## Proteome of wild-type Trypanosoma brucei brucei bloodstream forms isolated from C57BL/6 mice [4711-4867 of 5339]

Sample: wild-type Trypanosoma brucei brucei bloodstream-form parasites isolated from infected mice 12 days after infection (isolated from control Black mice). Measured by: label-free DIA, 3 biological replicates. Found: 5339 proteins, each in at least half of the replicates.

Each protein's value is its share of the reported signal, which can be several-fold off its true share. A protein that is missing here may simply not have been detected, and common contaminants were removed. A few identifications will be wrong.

4711. Tb927.7.3860, PQ loop repeat, putative [Tb927.7.3860:mRNA-p1]: 4.7 ppm, found in 2 of 3
4712. Tb927.3.1090, U1 small nuclear ribonucleoprotein 24 kDa [Tb927.3.1090:mRNA-p1]: 4.7 ppm
4713. Tb927.11.13890, AKAP7 2'5' RNA ligase-like domain containing protein, putative [Tb927.11.13890:mRNA-p1]: 4.7 ppm
4714. Tb927.4.4180, SUMO-interacting motif-containing protein [Tb927.4.4180:mRNA-p1]: 4.7 ppm
4715. Tb927.9.12490, WD40 repeat-containing protein [Tb927.9.12490:mRNA-p1]: 4.7 ppm
4716. Tb927.8.5770, Elongator-like Protein 3a [Tb927.8.5770:mRNA-p1]: 4.7 ppm
4717. Vcl, Vinculin [Q64727] from Mus musculus: 4.7 ppm, found in 2 of 3
4718. Cdh5, Cadherin-5 [P55284] from Mus musculus: 4.7 ppm
4719. Tb927.1.1630, transcription elongation factor 1 homolog from Trypanosoma brucei: 4.7 ppm
4720. Tb927.10.780, Ring finger domain containing protein, putative [Tb927.10.780:mRNA-p1]: 4.7 ppm
4721. Vcam1, Vascular cell adhesion protein 1 [P29533] from Mus musculus: 4.7 ppm, found in 2 of 3
4722. Tb927.4.4590, AGC family serine/threonine kinase, putative [Tb927.4.4590:mRNA-p1]: 4.7 ppm
4723. Tb927.8.3270, hypothetical protein [Tb927.8.3270:mRNA-p1]: 4.6 ppm
4724. Tb927.6.3020, hypothetical protein, conserved [Tb927.6.3020:mRNA-p1]: 4.6 ppm
4725. Tb927.9.11510, hypothetical protein, conserved [Tb927.9.11510:mRNA-p1]: 4.6 ppm, found in 2 of 3
4726. Tb927.10.13660, Domain of unknown function DUF21, putative [Tb927.10.13660:mRNA-p1]: 4.6 ppm
4727. Tb927.11.16600, exosome-associated protein 2 [Tb927.11.16600:mRNA-p1]: 4.6 ppm
4728. Tb927.11.12440, Plus-3 domain/Zinc finger, C3HC4 type (RING finger), putative [Tb927.11.12440:mRNA-p1]: 4.6 ppm
4729. Tb927.11.16840, hypothetical protein, conserved [Tb927.11.16840.1-p1]: 4.6 ppm, found in 2 of 3
4730. Tb927.11.10180, hypothetical protein, conserved [Tb927.11.10180:mRNA-p1]: 4.6 ppm
4731. Tb927.4.710, hypothetical protein, conserved [Tb927.4.710:mRNA-p1]: 4.6 ppm
4732. Tb11.v5.0272, hypothetical protein, conserved [Tb11.v5.0272.1-p1]: 4.6 ppm
4733. Tb927.10.4550, hypothetical protein, conserved [Tb927.10.4550:mRNA-p1]: 4.6 ppm
4734. Tb927.11.13980, Outer row dynein-assembly protein 7 [Tb927.11.13980:mRNA-p1]: 4.6 ppm
4735. Tb927.10.13260, 14-3-3 protein, putative [Tb927.10.13260:mRNA-p1]: 4.6 ppm
4736. Tb927.6.2180, Mitochondrial SSU ribosomal protein, putative [Tb927.6.2180.1:mRNA-p1]: 4.6 ppm
4737. Tb927.8.5070, hypothetical protein, conserved [Tb927.8.5070:mRNA-p1]: 4.6 ppm
4738. Tb927.7.6750, hypothetical protein, conserved [Tb927.7.6750:mRNA-p1]: 4.6 ppm
4739. Tb927.11.16240, RING-variant domain containing protein, putative [Tb927.11.16240:mRNA-p1]: 4.6 ppm
4740. Tb927.4.3430, Mitochondrial import inner membrane translocase subunit TIM12 [Tb927.4.3430:mRNA-p1]: 4.6 ppm
4741. Tb927.11.8240, TPR repeat, putative [Tb927.11.8240:mRNA-p1]: 4.6 ppm
4742. Tb927.10.8810, hypothetical protein, conserved [Tb927.10.8810:mRNA-p1]: 4.5 ppm
4743. Tb927.6.4600, ATP-dependent RNA helicase, putative, pre-mRNA splicing factor ATP-dependent RNA helicase, putative [Tb927.6.4600:mRNA-p1]: 4.5 ppm
4744. Tb927.10.15570, transcription factor IIa, putative [Tb927.10.15570:mRNA-p1]: 4.5 ppm
4745. Tb927.11.8280, hypothetical protein, conserved [Tb927.11.8280:mRNA-p1]: 4.5 ppm
4746. Tb927.10.6380, ring finger containing protein [Tb927.10.6380:mRNA-p1]: 4.5 ppm
4747. Tb927.6.3420, Mitoribosomal LSU assembly factor 9 [Tb927.6.3420:mRNA-p1]: 4.5 ppm
4748. Tb927.10.13680, lipase domain protein, putative [Tb927.10.13680:mRNA-p1]: 4.5 ppm
4749. Tb927.11.11860, leucine-rich repeat protein (LRRP), putative [Tb927.11.11860:mRNA-p1]: 4.5 ppm
4750. Tb927.4.4060, hypothetical protein, conserved [Tb927.4.4060:mRNA-p1]: 4.5 ppm
4751. Tb927.8.4190, hypothetical protein, conserved [Tb927.8.4190:mRNA-p1]: 4.5 ppm
4752. Tb927.11.1470, 65 kDa invariant surface glycoprotein-like protein [Tb927.11.1470:mRNA-p1]: 4.5 ppm
4753. Tb927.3.3590, U3 small nucleolar ribonucleoprotein protein MPP10, putative [Tb927.3.3590:mRNA-p1]: 4.5 ppm
4754. Tb927.1.1930, phosphatidylinositol 3-kinase, putative from Trypanosoma brucei: 4.5 ppm
4755. Tb927.10.9870, Component of motile flagella 12 [Tb927.10.9870:mRNA-p1]: 4.5 ppm
4756. Tb927.1.830, hypothetical protein, conserved [Tb927.1.830.1:mRNA-p1]: 4.5 ppm
4757. Tb927.3.1860, SET domain protein 30 [Tb927.3.1860:mRNA-p1]: 4.5 ppm
4758. Tb927.3.1480, hypothetical protein, conserved [Tb927.3.1480:mRNA-p1]: 4.5 ppm
4759. Tb927.7.3350, palmitoyl acyltransferase 11, putative [Tb927.7.3350.1:mRNA-p1]: 4.5 ppm
4760. Tb927.2.5830, hypothetical protein, conserved [Tb927.2.5830:mRNA-p1]: 4.5 ppm, found in 2 of 3
4761. Tb927.7.3010, Nitrogen permease regulator 2, putative [Tb927.7.3010:mRNA-p1]: 4.5 ppm
4762. Tb11.v5.0533, retrotransposon hot spot (RHS) protein, putative [Tb11.v5.0533.1-p1]: 4.4 ppm
4763. Tb927.11.15790, hypothetical protein, conserved [Tb927.11.15790:mRNA-p1]: 4.4 ppm
4764. Tb11.v5.0736, ABC1 family, putative [Tb11.v5.0736.1-p1]: 4.4 ppm
4765. Tb927.10.12690, hypothetical protein, conserved [Tb927.10.12690:mRNA-p1]: 4.4 ppm
4766. Tb927.11.13660, hypothetical protein, conserved [Tb927.11.13660:mRNA-p1]: 4.4 ppm
4767. Tb927.11.2550, recombinase rad51, putative [Tb927.11.2550:mRNA-p1]: 4.4 ppm
4768. Tb11.v5.0433, hypothetical protein, conserved [Tb11.v5.0433.1-p1]: 4.4 ppm
4769. Tb927.10.10780, hypothetical protein, conserved [Tb927.10.10780:mRNA-p1]: 4.4 ppm
4770. Tb927.3.1810, hypothetical protein, conserved [Tb927.3.1810:mRNA-p1]: 4.4 ppm, found in 2 of 3
4771. Tb927.7.3960, Mitochondrial ribosomal protein L16 [Tb927.7.3960:mRNA-p1]: 4.4 ppm
4772. Tb927.10.7850, protein-L-isoaspartate, putative [Tb927.10.7850:mRNA-p1]: 4.4 ppm
4773. Jchain, Immunoglobulin J chain [P01592] from Mus musculus: 4.4 ppm, found in 2 of 3
4774. Man1a1, Mannosyl-oligosaccharide 1,2-alpha-mannosidase IA [P45700] from Mus musculus: 4.4 ppm
4775. Tb927.10.9000, Mitochondrial processome subunit 2 [Tb927.10.9000:mRNA-p1]: 4.4 ppm
4776. Tb927.8.3170, kinetoplast ribosomal PPR-repeat containing protein 9 [Tb927.8.3170:mRNA-p1]: 4.4 ppm
4777. Tb927.3.3520, Present in the outer mitochondrial membrane proteome 25 [Tb927.3.3520:mRNA-p1]: 4.4 ppm
4778. Tb927.5.2330, hypothetical protein, conserved [Tb927.5.2330:mRNA-p1]: 4.4 ppm
4779. Tb927.6.4820, chromosomal passenger complex protein 1 [Tb927.6.4820:mRNA-p1]: 4.4 ppm
4780. Tb927.10.14480, hypothetical protein, conserved [Tb927.10.14480:mRNA-p1]: 4.4 ppm
4781. Tb927.8.1020, 6-phosphofructo-2-kinase/fructose-2,6-biphosphatase, putative [Tb927.8.1020:mRNA-p1]: 4.4 ppm
4782. Tb927.4.5070, CRAL/TRIO domain containing protein, putative [Tb927.4.5070:mRNA-p1]: 4.3 ppm
4783. Tb927.8.780, hypothetical protein, conserved [Tb927.8.780:mRNA-p1]: 4.3 ppm
4784. Tb927.3.2020, kinesin, putative [Tb927.3.2020:mRNA-p1]: 4.3 ppm
4785. Tb927.10.1180, hypothetical protein, conserved [Tb927.10.1180:mRNA-p1]: 4.3 ppm
4786. Tb927.8.4600, Zinc finger, C3HC4 type (RING finger), putative [Tb927.8.4600:mRNA-p1]: 4.3 ppm
4787. Tb927.7.2730, leucine-rich repeat protein (LRRP), putative [Tb927.7.2730:mRNA-p1]: 4.3 ppm
4788. Tb927.11.14850, hypothetical protein, conserved [Tb927.11.14850:mRNA-p1]: 4.3 ppm
4789. Tb927.6.1120, hypothetical protein, conserved [Tb927.6.1120:mRNA-p1]: 4.3 ppm
4790. Tb927.3.1570, Lapatinib-binding protein kinase 3 [Tb927.3.1570:mRNA-p1]: 4.3 ppm
4791. Tb927.3.2780, hypothetical protein, conserved [Tb927.3.2780:mRNA-p1]: 4.3 ppm
4792. Tb927.9.3390, Calmodulin-binding, putative [Tb927.9.3390:mRNA-p1]: 4.3 ppm
4793. Tb927.10.980, RNA polymerase III transcription factor (TF)IIIC subunit, putative [Tb927.10.980:mRNA-p1]: 4.3 ppm
4794. Gstm1, Glutathione S-transferase Mu 1 [P10649] from Mus musculus: 4.3 ppm
4795. Tb927.11.4400, hypothetical protein, conserved [Tb927.11.4400:mRNA-p1]: 4.3 ppm
4796. Tb927.4.4760, Cullin 6, putative [Tb927.4.4760:mRNA-p1]: 4.3 ppm
4797. Tb927.5.1030, Iron-sulfur assembly protein 2 [Tb927.5.1030:mRNA-p1]: 4.3 ppm
4798. Tb927.10.8690, TIGR00269 family protein, putative [Tb927.10.8690:mRNA-p1]: 4.3 ppm
4799. Tb927.8.1900, hypothetical protein, conserved [Tb927.8.1900:mRNA-p1]: 4.3 ppm
4800. Tb927.5.3460, Flagellum attachment zone protein 16 [Tb927.5.3460:mRNA-p1]: 4.3 ppm
4801. Tb11.02.5400, cystathionine beta-synthase, putative from Trypanosoma brucei: 4.3 ppm
4802. Tb927.11.8700, hypothetical protein, conserved [Tb927.11.8700:mRNA-p1]: 4.3 ppm
4803. Tb927.11.7475, AN1-like Zinc finger containing protein, putative [Tb927.11.7475:mRNA-p1]: 4.2 ppm, found in 2 of 3
4804. Tb927.8.5410, hypothetical protein, conserved [Tb927.8.5410:mRNA-p1]: 4.2 ppm
4805. Tb927.5.1910, hypothetical protein, conserved [Tb927.5.1910:mRNA-p1]: 4.2 ppm
4806. Tb927.7.5710, hypothetical protein, conserved [Tb927.7.5710:mRNA-p1]: 4.2 ppm
4807. Aldob, Fructose-bisphosphate aldolase B [Q91Y97] from Mus musculus: 4.2 ppm, found in 2 of 3
4808. Tb927.6.560, cysteine peptidase C (CPC), CPC cysteine peptidase, Clan CA, family C1, Cathepsin B-like [Tb927.6.560:mRNA-p1]: 4.2 ppm, found in 2 of 3
4809. Tb927.5.2510, hypothetical protein, conserved [Tb927.5.2510:mRNA-p1]: 4.2 ppm
4810. Tb927.10.16030, mitogen activated protein kinase 4, putative [Tb927.10.16030:mRNA-p1]: 4.2 ppm
4811. Tb927.11.5560, hypothetical protein, conserved [Tb927.11.5560:mRNA-p1]: 4.2 ppm
4812. Tb927.8.2530, Cytochrome c oxidase copper chaperone, related [Tb927.8.2530:mRNA-p1]: 4.2 ppm
4813. Tb927.11.14480, ubiquitin carboxyl-terminal hydrolase, putative [Tb927.11.14480:mRNA-p1]: 4.2 ppm
4814. Tb11.v5.0222, NADH dehydrogenase [ubiquinone] flavoprotein 1, mitochondrial, putative [Tb11.v5.0222.1-p1]: 4.2 ppm
4815. Tb927.4.4070, mevalonate kinase, putative [Tb927.4.4070:mRNA-p1]: 4.2 ppm
4816. Tb927.10.7800, cop9 signalosome complex subunit, putative [Tb927.10.7800:mRNA-p1]: 4.2 ppm
4817. Tb927.3.1310, hypothetical protein, conserved [Tb927.3.1310.1:mRNA-p1]: 4.2 ppm
4818. Tb927.10.11840, WD domain, G-beta repeat, putative [Tb927.10.11840:mRNA-p1]: 4.2 ppm
4819. Tb927.2.5040, MORN repeat, putative [Tb927.2.5040:mRNA-p1]: 4.2 ppm
4820. Tb927.7.1790, Adenine phosphoribosyltransferase, putative [Tb927.7.1790:mRNA-p1]: 4.2 ppm
4821. Tb927.7.1610, 6-phosphofructo-2-kinase/fructose-2,6-biphosphatase, putative [Tb927.7.1610:mRNA-p1]: 4.1 ppm, found in 2 of 3
4822. Tb927.7.680, chaperone protein DnaJ, putative [Tb927.7.680:mRNA-p1]: 4.1 ppm
4823. Tb927.6.1580, polynucleotide kinase 3'-phosphatase, putative [Tb927.6.1580:mRNA-p1]: 4.1 ppm
4824. Tb927.9.3360, N-acetyltransferase, putative [Tb927.9.3360:mRNA-p1]: 4.1 ppm
4825. Tb11.v5.0716, hypothetical protein, conserved [Tb11.v5.0716.1-p1]: 4.1 ppm
4826. Tb927.11.16930, ABC transporter of the mitochondrion, putative [Tb927.11.16930:mRNA-p1]: 4.1 ppm
4827. Tb927.4.4750, hypothetical protein, conserved [Tb927.4.4750:mRNA-p1]: 4.1 ppm
4828. Tb927.11.9250, hypothetical protein, conserved [Tb927.11.9250:mRNA-p1]: 4.1 ppm
4829. Tb927.9.11560, hypothetical protein, conserved [Tb927.9.11560:mRNA-p1]: 4.1 ppm
4830. Tb927.10.1810, RING-H2 zinc finger, putative [Tb927.10.1810:mRNA-p1]: 4.1 ppm
4831. Tb927.11.9200, methyltransferase domain containing protein, putative [Tb927.11.9200:mRNA-p1]: 4.1 ppm
4832. Tb927.1.650, conserved protein, unknown function from Trypanosoma brucei: 4.1 ppm
4833. Tb927.8.1880, LSU ribosomal protein, mitochondrial, putative [Tb927.8.1880:mRNA-p1]: 4.1 ppm
4834. Tb927.2.5000, hypothetical protein, conserved [Tb927.2.5000:mRNA-p1]: 4.1 ppm, found in 2 of 3
4835. Tb927.9.9160, hypothetical protein, conserved [Tb927.9.9160:mRNA-p1]: 4.1 ppm
4836. Tb927.11.10150, Enoyl-CoA hydratase/isomerase family, putative [Tb927.11.10150:mRNA-p1]: 4.1 ppm
4837. Tb927.6.4750, WD40 repeat-containing protein [Tb927.6.4750:mRNA-p1]: 4.1 ppm
4838. Tb927.10.7490, cullin 2, putative [Tb927.10.7490:mRNA-p1]: 4.1 ppm
4839. Tb11.v5.0465, tRNA pseudouridine synthase A-like protein, putative [Tb11.v5.0465.1-p1]: 4 ppm
4840. Tb927.4.1820, selenocysteine-specific elongation factor, putative [Tb927.4.1820:mRNA-p1]: 4 ppm
4841. Tb927.8.6480, folate-binding protein YgfZ, putative from Trypanosoma brucei: 4 ppm
4842. Tb927.4.2790, kinetoplast ribosomal PPR-repeat containing protein 12 [Tb927.4.2790:mRNA-p1]: 4 ppm
4843. Tb927.9.10000, hypothetical protein, conserved [Tb927.9.10000:mRNA-p1]: 4 ppm
4844. Tb927.11.9430, TFIIH basal transcription factor subunit [Tb927.11.9430:mRNA-p1]: 4 ppm
4845. Tb927.10.10690, CEP19-like protein, putative [Tb927.10.10690:mRNA-p1]: 4 ppm
4846. Tb927.10.7890, hypothetical protein, conserved [Tb927.10.7890:mRNA-p1]: 4 ppm
4847. Tb927.3.1500, variant surface glycoprotein (VSG)-related, putative [Tb927.3.1500:mRNA-p1]: 4 ppm
4848. Tb927.1.1390, Uncharacterized protein from Trypanosoma brucei: 4 ppm
4849. Tb927.5.3370, hypothetical protein [Tb927.5.3370:mRNA-p1]: 4 ppm
4850. Tb927.8.1470, Present in the outer mitochondrial membrane proteome 38 [Tb927.8.1470:mRNA-p1]: 4 ppm, found in 2 of 3
4851. Tb927.10.7980, hypothetical protein, conserved [Tb927.10.7980:mRNA-p1]: 4 ppm
4852. Tb927.10.890, kinesin, putative [Tb927.10.890:mRNA-p1]: 4 ppm
4853. Tb927.8.6540, TFIIH basal transcription factor subunit, DNA repair and transcription factor protein, putative [Tb927.8.6540:mRNA-p1]: 4 ppm
4854. Tb927.11.4100, variant surface glycoprotein (VSG), putative [Tb927.11.4100.1-p1]: 3.9 ppm, found in 2 of 3
4855. Tb927.10.7430, GTP-binding protein, putative [Tb927.10.7430:mRNA-p1]: 3.9 ppm
4856. Tb927.10.620, hypothetical protein, conserved [Tb927.10.620:mRNA-p1]: 3.9 ppm
4857. Tb927.7.1410, hypothetical protein, conserved [Tb927.7.1410:mRNA-p1]: 3.9 ppm
4858. Tb927.9.10170, anaphase-promoting complex subunit 11 [Tb927.9.10170:mRNA-p1]: 3.9 ppm, found in 2 of 3
4859. Tb927.7.6320, BTB/POZ domain/Regulator of chromosome condensation (RCC1) repeat, putative [Tb927.7.6320:mRNA-p1]: 3.9 ppm, found in 2 of 3
4860. Tb927.10.15500, SNARE protein, putative [Tb927.10.15500:mRNA-p1]: 3.9 ppm
4861. Tb927.10.5760, adenylate kinase, putative [Tb927.10.5760:mRNA-p1]: 3.9 ppm
4862. Tb927.1.3560, Centrosomal protein of 164 kDa, putative from Trypanosoma brucei: 3.9 ppm
4863. Tb927.5.4080, hypothetical protein, conserved [Tb927.5.4080:mRNA-p1]: 3.9 ppm
4864. Tb927.11.990, autophagy protein APG9, putative [Tb927.11.990:mRNA-p1]: 3.9 ppm
4865. Tb11.v5.0201, tRNA pseudouridine synthase A, putative [Tb11.v5.0201.1-p1]: 3.9 ppm
4866. Tb927.4.5120, hypothetical protein, conserved [Tb927.4.5120:mRNA-p1]: 3.9 ppm
4867. Tb927.5.2400, Peptidase C19, ubiquitin carboxyl-terminal hydrolase, putative [Tb927.5.2400:mRNA-p1]: 3.9 ppm